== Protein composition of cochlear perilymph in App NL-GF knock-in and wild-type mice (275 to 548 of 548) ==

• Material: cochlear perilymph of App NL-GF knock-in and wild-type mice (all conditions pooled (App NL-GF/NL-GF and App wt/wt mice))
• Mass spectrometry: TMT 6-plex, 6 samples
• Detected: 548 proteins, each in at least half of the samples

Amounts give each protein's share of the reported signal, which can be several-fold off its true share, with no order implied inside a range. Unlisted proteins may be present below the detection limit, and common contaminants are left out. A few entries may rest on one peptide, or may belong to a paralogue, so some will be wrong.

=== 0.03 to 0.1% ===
symbol	description
Abcb9	ABC-type oligopeptide transporter ABCB9
Adh5	Alcohol dehydrogenase class-3
Aldh1a2	Retinal dehydrogenase 2
Amy2a5	Pancreatic alpha-amylase 2a5
Apoc3	Apolipoprotein C-III
Apom	Apolipoprotein M
Arf3	ADP-ribosylation factor 3
Aspn	Asporin
Atp1b1	Sodium/potassium-transporting ATPase subunit beta-1
Atp6ap1	V-type proton ATPase subunit S1
Basp1	Brain acid soluble protein 1
Bpifa2	BPI fold-containing family A member 2
Btd	Biotinidase
C1qb	Complement C1q subcomponent subunit B
C2	Complement C2
Calca	Calcitonin gene-related peptide 1
Chil3	Chitinase-like protein 3
Chil4	Chitinase-like protein 4
Clic1	Chloride intracellular channel protein 1
Cndp2	Cytosolic non-specific dipeptidase
Col2a1	Collagen alpha-1(II) chain
Crip1	Cysteine-rich protein 1
Csad	Cysteine sulfinic acid decarboxylase
Cspg5	Chondroitin sulfate proteoglycan 5
Ctns	Cystinosin
Ctsh	Pro-cathepsin H
Ctsz	Cathepsin Z
Dap	Death-associated protein 1
Ddah2	Putative hydrolase DDAH2
Dhrs11	Dehydrogenase/reductase SDR family member 11
Dock9	Dedicator of cytokinesis protein 9
Dynll2	Dynein light chain 2, cytoplasmic
Eci1	Enoyl-CoA delta isomerase 1, mitochondrial
Ecm1	Extracellular matrix protein 1
Eef2	Elongation factor 2
Efnb3	Ephrin-B3
Eno2	Gamma-enolase
Epb42	Protein 4.2
Ezr	Ezrin
F10	Coagulation factor X
F12	Coagulation factor XII
Fbln5	Fibulin-5
Fbp1	Fructose-1,6-bisphosphatase 1
Frmpd1	FERM and PDZ domain-containing protein 1
Fth1	Ferritin heavy chain
Gclm	Glutamate--cysteine ligase regulatory subunit
Gdi2	Rab GDP dissociation inhibitor beta
Glo1	Lactoylglutathione lyase
Gsr	Glutathione reductase, mitochondrial
Gstm2	Glutathione S-transferase Mu 2
Gstt1	Glutathione S-transferase theta-1
H2ac20	Histone H2A type 2-C
H3-3a	Histone H3.3
Hprt1	Hypoxanthine-guanine phosphoribosyltransferase
Hsp90aa1	Heat shock protein HSP 90-alpha
Igf2	Insulin-like growth factor 2
Igfbp4	Insulin-like growth factor-binding protein 4
Igfbp5	Insulin-like growth factor-binding protein 5
Ighv1-84	Immunoglobulin heavy variable 1-84
Igkv6-17	Immunoglobulin kappa chain variable 6-17
Il1rap	Interleukin-1 receptor accessory protein
Inmt	Indolethylamine N-methyltransferase
Isg15	Ubiquitin-like protein ISG15
Itih5	Inter-alpha-trypsin inhibitor heavy chain H5
Kng1	Kininogen-1
Lamc1	Laminin subunit gamma-1
Leg1	Protein LEG1 homolog
Lonp1	Lon protease homolog, mitochondrial
Mif	Macrophage migration inhibitory factor
Mmp11	Stromelysin-3
Mup20	Major urinary protein 20
Mup3	Major urinary protein 3
Myh8	Myosin-8
Ndufab1	Acyl carrier protein, mitochondrial
Negr1	Neuronal growth regulator 1
Nptx1	Neuronal pentraxin-1
Nucb1	Nucleobindin-1
P01665	Ig kappa chain V-III region PC 7043
P01680	Ig kappa chain V-IV region S107B
P01800	Ig heavy chain V-III region T957
P01878	Ig alpha chain C region
P18525	Ig heavy chain V region 5-84
P18528	Ig heavy chain V region 6.96
Pcolce	Procollagen C-endopeptidase enhancer 1
Pdia3	Protein disulfide-isomerase A3
Pdxk	Pyridoxal kinase
Pebp1	Phosphatidylethanolamine-binding protein 1
Pgp	Glycerol-3-phosphate phosphatase
Pls3	Plastin-3
Prdx5	Peroxiredoxin-5, mitochondrial
Prnp	Major prion protein
Ptms	Parathymosin
Ptprz1	Receptor-type tyrosine-protein phosphatase zeta
Rab5c	Ras-related protein Rab-5C
Rab7a	Ras-related protein Rab-7a
Rac2	Ras-related C3 botulinum toxin substrate 2
Rad23b	UV excision repair protein RAD23 homolog B
Ran	GTP-binding nuclear protein Ran
Rbp4	Retinol-binding protein 4
Rdx	Radixin
Rfc1	Replication factor C subunit 1
Rnaset2a	Ribonuclease T2-A
Rpl15	Large ribosomal subunit protein eL15
S100a1	Protein S100-A1
S100a6	Protein S100-A6
S100a9	Protein S100-A9
Saa4	Serum amyloid A-4 protein
Scgb1a1	Uteroglobin
Sema6d	Semaphorin-6D
Sema7a	Semaphorin-7A
Slc25a4	ADP/ATP translocase 1
Snca	Alpha-synuclein
Sod3	Extracellular superoxide dismutase [Cu-Zn]
Sparc	SPARC
Spock2	Testican-2
Stip1	Stress-induced-phosphoprotein 1
Sumo3	Small ubiquitin-related modifier 3
Tac1	Protachykinin-1
Tagln	Transgelin
Tgfbi	Transforming growth factor-beta-induced protein ig-h3
Tgfbr3	Transforming growth factor beta receptor type 3
Thy1	Thy-1 membrane glycoprotein
Timp2	Metalloproteinase inhibitor 2
Tmsb4x	Thymosin beta-4
Tubb5	Tubulin beta-5 chain
Ube2l3	Ubiquitin-conjugating enzyme E2 L3
Ucma	Unique cartilage matrix-associated protein
Vasn	Vasorin
Vim	Vimentin
Wfdc2	WAP four-disulfide core domain protein 2

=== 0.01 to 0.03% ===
gene	description
Aamdc	Mth938 domain-containing protein
Acaa2	3-ketoacyl-CoA thiolase, mitochondrial
Acyp2	Acylphosphatase-2
Adss1	Adenylosuccinate synthetase isozyme 1
Aebp1	Adipocyte enhancer-binding protein 1
Akr1a1	Aldo-keto reductase family 1 member A1
Akr1b1	Aldo-keto reductase family 1 member B1
Alad	Delta-aminolevulinic acid dehydratase
Ankrd34b	Ankyrin repeat domain-containing protein 34B
Arhgdia	Rho GDP-dissociation inhibitor 1
Arrdc2	Arrestin domain-containing protein 2
Blmh	Bleomycin hydrolase
C1qa	Complement C1q subcomponent subunit A
C1s1	Complement C1s-1 subcomponent
C4bpa	C4b-binding protein
C8g	Complement component C8 gamma chain
Cacna2d1	Voltage-dependent calcium channel subunit alpha-2/delta-1
Cadm3	Cell adhesion molecule 3
Cadm4	Cell adhesion molecule 4
Carhsp1	Calcium-regulated heat stable protein 1
Cd9	CD9 antigen
Cd99l2	CD99 antigen-like protein 2
Cdc42	Cell division control protein 42 homolog
Chl1	Neural cell adhesion molecule L1-like protein
Clec3b	Tetranectin
Cltb	Clathrin light chain B
Col24a1	Collagen alpha-1(XXIV) chain
Col3a1	Collagen alpha-1(III) chain
Cpn1	Carboxypeptidase N catalytic chain
Cryl1	Lambda-crystallin homolog
Ctbs	Di-N-acetylchitobiase
Ctsa	Lysosomal protective protein
Dag1	Dystroglycan 1
Enpp5	Ectonucleotide pyrophosphatase/phosphodiesterase family member 5
Epdr1	Mammalian ependymin-related protein 1
Extl2	Exostosin-like 2
F13b	Coagulation factor XIII B chain
Gaa	Lysosomal alpha-glucosidase
Galnt16	Polypeptide N-acetylgalactosaminyltransferase 16
Gatd3	Glutamine amidotransferase-like class 1 domain-containing protein 3, mitochondrial
Gfap	Glial fibrillary acidic protein
Gnas	Neuroendocrine secretory protein 55
H4c1	Histone H4
Hint1	Adenosine 5'-monophosphoramidase HINT1
Hsp90b1	Endoplasmin
Hsph1	Heat shock protein 105 kDa
Igfbp3	Insulin-like growth factor-binding protein 3
Ighv1-72	Ig heavy chain V region 1-72
Igkv12-41	Immunoglobulin kappa chain variable 12-41
Islr	Immunoglobulin superfamily containing leucine-rich repeat protein
Isyna1	Inositol-3-phosphate synthase 1
Itgbl1	Integrin beta-like protein 1
Jchain	Immunoglobulin J chain
Kazald1	Kazal-type serine protease inhibitor domain-containing protein 1
Kctd12	BTB/POZ domain-containing protein KCTD12
Lfng	Beta-1,3-N-acetylglucosaminyltransferase lunatic fringe
Lgals3bp	Galectin-3-binding protein
Lta4h	Leukotriene A-4 hydrolase
Man2b1	Lysosomal alpha-mannosidase
Mgat2	Alpha-1,6-mannosyl-glycoprotein 2-beta-N-acetylglucosaminyltransferase
Mrc2	C-type mannose receptor 2
Mup17	Major urinary protein 17
Mup2	Major urinary protein 2
Ncam2	Neural cell adhesion molecule 2
Ndufs6	NADH dehydrogenase [ubiquinone] iron-sulfur protein 6, mitochondrial
Ndufv3	NADH dehydrogenase [ubiquinone] flavoprotein 3, mitochondrial
Nme2	Nucleoside diphosphate kinase B
Nrxn1	Neurexin-1-beta
Omg	Oligodendrocyte-myelin glycoprotein
P01636	Ig kappa chain V-V region MOPC 149
P01644	Ig kappa chain V-V region HP R16.7
P01723	Ig lambda-1 chain V region
P01746	Ig heavy chain V region 93G7
P03976	Ig kappa chain V-II region 17S29.1
P18524	Ig heavy chain V region RF
Pcsk1	Neuroendocrine convertase 1
Penk	Proenkephalin-A
Pgls	6-phosphogluconolactonase
Pglyrp1	Peptidoglycan recognition protein 1
Phpt1	14 kDa phosphohistidine phosphatase
Pi16	Peptidase inhibitor 16
Pik3ip1	Phosphoinositide-3-kinase-interacting protein 1
Pnoc	Prepronociceptin
Ppp1r1b	Protein phosphatase 1 regulatory subunit 1B
Ppp2cb	Serine/threonine-protein phosphatase 2A catalytic subunit beta isoform
Prrt3	Proline-rich transmembrane protein 3
Psmb3	Proteasome subunit beta type-3
Psmb4	Proteasome subunit beta type-4
Psmb6	Proteasome subunit beta type-6
Ptn	Pleiotrophin
Rab33b	Ras-related protein Rab-33B
Rab42	Ras-related protein Rab-42
Rap1b	Ras-related protein Rap-1b
Rcn2	Reticulocalbin-2
Reg3b	Regenerating islet-derived protein 3-beta
Retnlg	Resistin-like gamma
Rgmb	Repulsive guidance molecule B
Rpl6	Large ribosomal subunit protein eL6
S100b	Protein S100-B
Sirpa	Tyrosine-protein phosphatase non-receptor type substrate 1
Slc24a2	Sodium/potassium/calcium exchanger 2
Spta1	Spectrin alpha chain, erythrocytic 1
Tagln2	Transgelin-2
Taldo1	Transaldolase
Tln1	Talin-1
Tuba1a	Tubulin alpha-1A chain
Tuba1b	Tubulin alpha-1B chain
Vcam1	Vascular cell adhesion protein 1
Wfdc18	WAP four-disulfide core domain protein 18
Ywhab	14-3-3 protein beta/alpha

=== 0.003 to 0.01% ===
gene name	name
Abca2	ATP-binding cassette sub-family A member 2
Acan	Aggrecan core protein
Anxa7	Annexin A7
Apob	Apolipoprotein B-100
Col11a2	Collagen alpha-2(XI) chain
Col5a2	Collagen alpha-2(V) chain
Edn3	Endothelin-3
Efnb2	Ephrin-B2
Gpr37l1	G-protein coupled receptor 37-like 1
Igkv9-120	Immunoglobulin kappa chain variable 9-120
Lamb1	Laminin subunit beta-1
Lasp1	LIM and SH3 domain protein 1
Lox	Protein-lysine 6-oxidase
Lrp1	Prolow-density lipoprotein receptor-related protein 1
Maneal	Glycoprotein endo-alpha-1,2-mannosidase-like protein
Mbl2	Mannose-binding protein C
Megf9	Multiple epidermal growth factor-like domains protein 9
Mt3	Metallothionein-3
Myh9	Myosin-9
Myl6	Myosin light polypeptide 6
Nherf1	Na(+)/H(+) exchange regulatory cofactor NHE-RF1
Nsf	Vesicle-fusing ATPase
Olfml3	Olfactomedin-like protein 3
Otor	Otoraplin
P01637	Ig kappa chain V-V region T1
P01673	Ig kappa chain V-III region PC 2485/PC 4039
Pdcd5	Programmed cell death protein 5
Pianp	PILR alpha-associated neural protein
Ppp1r1a	Protein phosphatase 1 regulatory subunit 1A
Prrt2	Proline-rich transmembrane protein 2
Snw1	SNW domain-containing protein 1
Spon1	Spondin-1
Ube2n	Ubiquitin-conjugating enzyme E2 N
Ugp2	UTP--glucose-1-phosphate uridylyltransferase